**Nucleolar transcription factor 1 (Ubtf) in Mus musculus (entries 1 to 185 of 370)**

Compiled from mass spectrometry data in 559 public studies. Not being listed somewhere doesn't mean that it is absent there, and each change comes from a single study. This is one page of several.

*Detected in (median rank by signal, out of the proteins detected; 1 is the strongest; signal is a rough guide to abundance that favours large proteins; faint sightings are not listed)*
• colon epithelium (Mus musculus with Citrobacter rodentium)  rank 210 of 6300 (1 study)
• E0771 cells  rank 230 of 6000 (1 study)
• lymph node T cells  rank 250 of 7000 (1 study)
• activated CD4+ T cells  rank 290 of 4600 (2 studies, 280 to 300)
• spleen B cells  rank 400 of 5900 (2 studies, 350 to 460)
• B cells  rank 410 of 6000 (3 studies, 210 to 630)
• B16-F10 cells  rank 470 of 7400 (1 study)
• naive CD4+ T cells  rank 320 of 3500 (4 studies, 150 to 500)
• naive CD8+ T cells  rank 380 of 4700 (2 studies, 280 to 490)
• hepatoma cells  rank 530 of 8600 (1 study)
• ML-1 cells  rank 480 of 7000 (1 study)
• orthotopic ovarian tumor  rank 180 of 930 (1 study)
• pluripotent stem cells  rank 490 of 7000 (1 study)
• T cells  rank 440 of 5100 (4 studies, 260 to 980)
• NSC-34 cells  rank 500 of 6300 (1 study)
• LLC cells  rank 480 of 5500 (1 study)
• forebrain excitatory neurons  rank 450 of 4700 (1 study)
• bone marrow inflammatory monocytes  rank 550 of 6700 (1 study)
• induced regulatory T cells  rank 430 of 3800 (1 study)
• CD4+ T cells  rank 550 of 6100 (9 studies, middle half 310 to 820)
• dorsal root ganglion macrophages  rank 310 of 1900 (1 study)
• N9 microglia  rank 590 of 6300 (1 study)
• activated B cells  rank 660 of 7800 (2 studies, 600 to 730)
• spermatogonia  rank 600 of 5900 (2 studies, 490 to 710)
• blood progenitor cells  rank 710 of 8300 (1 study)
• CD8+ T cells  rank 670 of 6500 (15 studies, middle half 480 to 890)
• B16 cells  rank 640 of 5600 (1 study)
• posterior presomitic mesoderm  rank 730 of 7400 (1 study)
• embryonic stem cells  rank 610 of 5000 (25 studies, middle half 500 to 780)
• peritoneal exudate cells  rank 610 of 4700 (1 study)
• bone marrow pro/pre-B cells  rank 570 of 4200 (1 study)
• T-cell blasts  rank 580 of 4100 (1 study)
• inhibitory forebrain neurons  rank 550 of 3800 (1 study)
• Th2 cells  rank 770 of 7200 (2 studies, 520 to 1000)
• spermatocytes  rank 770 of 7000 (1 study)
• anterior presomitic mesoderm  rank 800 of 7500 (1 study)
• cortical projection neurons  rank 350 of 1400 (1 study)
• gastruloids  rank 670 of 5000 (1 study)
• somites  rank 820 of 7500 (1 study)
• spinal cord stem cell cultures  rank 680 of 4900 (1 study)
• Hoxb8-FL cells  rank 500 of 2600 (1 study)
• intestinal crypts  rank 600 of 3800 (2 studies, 460 to 750)
• fibroblasts  rank 810 of 6400 (2 studies, 480 to 1100)
• MutuDC cells  rank 820 of 6400 (1 study)
• CGR8 cells  rank 790 of 6000 (1 study)
• lineage-negative bone marrow cells  rank 650 of 4000 (1 study)
• mIMCD-3 cells  rank 740 of 5100 (2 studies, 580 to 900)
• spleen  rank 890 of 7000 (10 studies, middle half 750 to 1200)
• Ba/F3 cells  rank 750 of 4900 (3 studies, 680 to 820)
• skin fibroblasts  rank 790 of 5400 (1 study)
• spinal cord neural stem cells  rank 790 of 5400 (1 study)
• embryo head  rank 940 of 7400 (1 study)
• cortical GFP-negative cells  rank 700 of 3900 (2 studies, 390 to 1000)
• KP-1 cells  rank 670 of 3600 (1 study)
• head  rank 850 of 5800 (1 study)
• Th17 cells  rank 750 of 4600 (2 studies, 210 to 1300)
• forebrain  rank 970 of 7600 (1 study)
• thymus  rank 1000 of 7900 (2 studies, 850 to 1100)
• muscle stem cells  rank 860 of 5900 (2 studies, 670 to 1100)
• glomerular endothelial cells  rank 720 of 4000 (1 study)
• AML cells  rank 850 of 5600 (1 study)
• preMegE bone marrow progenitors  rank 740 of 4200 (1 study)
• blood myeloid cells  rank 890 of 6000 (1 study)
• spleen T cells  rank 660 of 3300 (1 study)
• preCFU-E bone marrow progenitors  rank 760 of 4400 (1 study)
• cortical neurons  rank 880 of 5500 (5 studies, 410 to 1900)
• peritoneal mast cells  rank 830 of 4700 (1 study)
• cytotoxic T cells  rank 990 of 6600 (5 studies, 760 to 1200)
• pre-B cells  rank 670 of 3000 (2 studies, 590 to 750)
• MH22a cells  rank 980 of 6300 (1 study)
• mesangial cells  rank 730 of 3500 (1 study)
• embryo  rank 940 of 5700 (1 study)
• gastric epithelial cells  rank 830 of 4400 (1 study)
• intestinal epithelial cells  rank 1100 of 7300 (1 study)
• CLU177 cells  rank 810 of 4100 (1 study)
• J774A.1 cells  rank 970 of 5900 (1 study)
• NIH-3T3 cells  rank 880 of 4900 (7 studies, 600 to 1500)
• activated T cells  rank 620 of 2300 (1 study)
• BMA3.1A7 cells  rank 980 of 5500 (1 study)
• splenic CD4+ T cells  rank 550 of 1700 (1 study)
• Y1 cells  rank 800 of 3400 (1 study)
• MEF cells  rank 980 of 5100 (1 study)
• fetal liver HSPCs  rank 860 of 3800 (1 study)
• hematopoietic progenitor cells  rank 1100 of 6600 (1 study)
• kidney glomerulus  rank 1300 of 8800 (1 study)
• podocytes  rank 1000 of 5500 (2 studies, 750 to 1300)
• RAW264.7 cells  rank 1000 of 4900 (5 studies, 530 to 1200)
• natural killer cells  rank 970 of 4600 (2 studies, 690 to 1200)
• diaphragm  rank 1100 of 6100 (1 study)
• neural retina  rank 1100 of 6200 (2 studies, 930 to 1400)
• KPK cells  rank 880 of 3700 (1 study)
• microglia  rank 1100 of 6000 (9 studies, middle half 810 to 1500)
• cardiac outflow tract  rank 1200 of 6200 (1 study)
• BV-2 cells  rank 1200 of 6100 (4 studies, 900 to 1900)
• neocortex  rank 1100 of 5100 (1 study)
• marginal zone B cells  rank 1000 of 4900 (1 study)
• muscle satellite cells  rank 770 of 2700 (1 study)
• splenic marginal zone B cells  rank 1000 of 4900 (1 study)
• lung adenocarcinoma cells  rank 1100 of 5500 (1 study)
• femur  rank 1200 of 6200 (1 study)
• Neuro-2a cells  rank 1300 of 6900 (3 studies, 680 to 4600)
• blood basophils  rank 920 of 3700 (1 study)
• LM3 cells  rank 1200 of 5800 (1 study)
• cortical astrocytes  rank 1200 of 6500 (1 study)
• paw skin  rank 1300 of 6900 (2 studies, 960 to 1600)
• hematopoietic stem cells  rank 600 of 1500 (3 studies, 580 to 640)
• pancreatic epithelial cells  rank 1200 of 5400 (1 study)
• kidney medullary cells  rank 1000 of 4200 (1 study)
• intestinal crypt (Paneth cell-enriched)  rank 500 of 1000 (1 study)
• leukemia stem cells  rank 1200 of 6100 (2 studies, 840 to 1600)
• lung tumor  rank 1100 of 5000 (2 studies, 670 to 1600)
• spinal cord macrophages  rank 1500 of 8400 (1 study)
• neuroblastoma tumor  rank 1500 of 8200 (2 studies, 1000 to 1900)
• pancreas  rank 1400 of 7400 (2 studies, 970 to 1900)
• pelvis  rank 1300 of 6100 (1 study)
• bone marrow monocytes  rank 1100 of 4100 (1 study)
• blastocyst  rank 1100 of 4300 (4 studies, 970 to 2300)
• immortalized macrophages  rank 1200 of 4900 (1 study)
• small cell lung cancer cells  rank 1300 of 5700 (1 study)
• LSK hematopoietic stem and progenitor cells  rank 670 of 1500 (1 study)
• forearm bone  rank 1400 of 6400 (1 study)
• immortalized bone marrow-derived macrophages  rank 1100 of 4400 (5 studies, 480 to 1400)
• forepaw  rank 1000 of 3500 (1 study)
• liver sinusoidal endothelial cells  rank 1400 of 6500 (1 study)
• glomeruli  rank 1700 of 9700 (1 study)
• colon epithelial cells  rank 1200 of 4700 (5 studies, 420 to 2600)
• IMG microglial cells  rank 1600 of 7700 (2 studies, 1500 to 1700)
• back skin  rank 1100 of 3600 (1 study)
• cancer-associated fibroblasts  rank 1300 of 5500 (1 study)
• glomerulus  rank 1200 of 4200 (5 studies, 850 to 1500)
• Hoxb8 progenitor cells  rank 1300 of 4800 (1 study)
• GT1-7 cells  rank 1200 of 4200 (1 study)
• cortical neurons (Mus musculus with West Nile virus)  rank 1300 of 4800 (1 study)
• primary myoblasts  rank 1300 of 5000 (2 studies, 940 to 1700)
• macrophages  rank 1400 of 5500 (2 studies, 1200 to 1600)
• heart endothelial cells  rank 540 of 820 (1 study)
• activated splenocytes  rank 1300 of 5000 (1 study)
• dentate gyrus granule cell layer  rank 1200 of 3700 (1 study)
• retina  rank 1300 of 4500 (12 studies, middle half 1200 to 1400)
• liver endothelial cells  rank 1200 of 4100 (1 study)
• intestinal organoids  rank 1300 of 4600 (3 studies, 1000 to 1900)
• embryonic fibroblasts  rank 1400 of 5000 (25 studies, middle half 1200 to 1700)
• testis  rank 1900 of 8900 (2 studies, 1700 to 2100)
• nucleus pulposus  rank 1300 of 4300 (1 study)
• C2C12 myotubes  rank 1500 of 5400 (2 studies, 1100 to 1900)
• lung endothelial cells  rank 610 of 900 (1 study)
• olfactory bulb  rank 1500 of 5200 (2 studies, 1200 to 1800)
• neural stem cells  rank 1300 of 4000 (3 studies, 1100 to 1700)
• bone marrow-derived macrophages  rank 1600 of 6200 (8 studies, middle half 1300 to 1800)
• iKras PDAC cells  rank 1500 of 5100 (1 study)
• EpH4 cells  rank 890 of 1800 (1 study)
• small intestine epithelium  rank 1400 of 4200 (2 studies, 1200 to 1500)
• alveolar type 2 cells  rank 1300 of 3700 (1 study)
• skeletal muscle  rank 1700 of 6500 (3 studies, 1100 to 4000)
• TtT/GF cells  rank 940 of 2000 (1 study)
• tail tendon  rank 1000 of 2300 (1 study)
• adipose tissue  rank 1700 of 6500 (1 study)
• cortical thymic epithelial cells  rank 1200 of 2900 (1 study)
• lung fibroblasts  rank 1900 of 7100 (1 study)
• AML12 cells  rank 1400 of 4100 (3 studies, 920 to 1900)
• peritoneal macrophages  rank 1800 of 6800 (1 study)
• primary neurons  rank 2200 of 9200 (1 study)
• osteoclasts  rank 1300 of 3400 (1 study)
• abscess interface (Mus musculus with Staphylococcus aureus)  rank 1100 of 2200 (1 study)
• lung tumor-derived cells  rank 960 of 1800 (1 study)
• cerebellum  rank 1700 of 5700 (8 studies, middle half 1200 to 2000)
• pancreatic cancer cells  rank 1900 of 7100 (1 study)
• splenic red pulp macrophages  rank 1800 of 6400 (1 study)
• γδT17 cells  rank 1800 of 6100 (1 study)
• intestine  rank 2000 of 7600 (3 studies, 1100 to 2100)
• epididymal white adipose tissue  rank 1800 of 6200 (3 studies, 1800 to 4500)
• pancreatic islets  rank 1800 of 5900 (5 studies, 1400 to 4800)
• cerebral microvessels  rank 1100 of 2300 (1 study)
• ovary  rank 1900 of 6900 (2 studies, 1800 to 2000)
• visceral adipose tissue  rank 1900 of 6300 (2 studies, 1300 to 2400)
• preosteoclasts  rank 1700 of 5600 (1 study)
• C2C12 cells  rank 1800 of 6100 (2 studies, 1600 to 2000)
• jejunum  rank 1700 of 5400 (3 studies, 1700 to 3500)
• bone marrow  rank 1200 of 2600 (3 studies, 930 to 1300)
• colon crypt stem cells  rank 970 of 1600 (1 study)
• heart left ventricle  rank 1700 of 5100 (1 study)
• bEnd.3 cells  rank 1800 of 5300 (2 studies, 1500 to 2000)
• calvaria  rank 1600 of 4600 (1 study)
• bone marrow neutrophils  rank 1600 of 4000 (3 studies, 1100 to 1700)
• Paneth cells (Mus musculus with Salmonella enterica)  rank 1700 of 4600 (1 study)